== Bacteroides thetaiotaomicron BT_4332 (3'-5' exonuclease-like protein) ==

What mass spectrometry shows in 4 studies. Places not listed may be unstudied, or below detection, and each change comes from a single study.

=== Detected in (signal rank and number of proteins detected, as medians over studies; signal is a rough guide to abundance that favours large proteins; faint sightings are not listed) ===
cultured cells (Bacteroides thetaiotaomicron with Agathobacter rectalis); no. 1100 of 2000 (1 study)
cultured cells; no. 1200 of 2000 (3 studies, 980 to 1500)

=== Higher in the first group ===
glucose-6-phosphate dehydrogenase (BT1221) deletion vs wild type — outer membrane vesicles from cultures of Bacteroides thetaiotaomicron VPI-5482 — quantified only in G6PDH deletion (n=5)
rokA deletion in ppGpp0 background vs ppGpp0 alone — whole cells of Bacteroides thetaiotaomicron VPI-5482 — 1.7× (n=6)